Arabidopsis thaliana At1g36280 – Adenylosuccinate lyase [AT1G36280]

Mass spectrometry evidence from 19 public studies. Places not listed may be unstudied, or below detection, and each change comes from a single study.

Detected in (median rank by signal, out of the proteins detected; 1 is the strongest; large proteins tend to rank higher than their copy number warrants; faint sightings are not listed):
  rosette: no. 1000 of 4600 (2 studies, 520 to 1600)
  root: no. 1400 of 7100 (4 studies, 1000 to 1800)
  leaf: no. 1300 of 2800 (3 studies, 480 to 1400)
  seedling: no. 2000 of 5700 (4 studies, 990 to 2000)
  seed: no. 3200 of 7800 (1 study)
  whole plant: no. 2800 of 4900 (3 studies, 2200 to 4000)

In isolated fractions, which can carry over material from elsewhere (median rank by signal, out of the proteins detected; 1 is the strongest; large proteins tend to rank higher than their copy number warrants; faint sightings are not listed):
  leaf, membranes: no. 130 of 1500 (1 study)
  leaf, soluble fraction: no. 150 of 790 (1 study)
  cell suspension culture, soluble fraction: no. 1600 of 6000 (1 study)

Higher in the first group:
  nitrogen starvation vs control with nitrogen, in atg5 knockout, in Arabidopsis thaliana plants: 1.7× (n=4)
  nitrogen starvation vs control with nitrogen, in atg8 nine-gene mutant, in Arabidopsis thaliana plants: 1.7× (n=4)

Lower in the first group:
  pNHP1 line vs wild type, in leaves of 28-day-old Arabidopsis thaliana plants: 2.5× (n=3)
  pNHP2 line vs wild type, in leaves of 28-day-old Arabidopsis thaliana plants: 3.4× (n=3)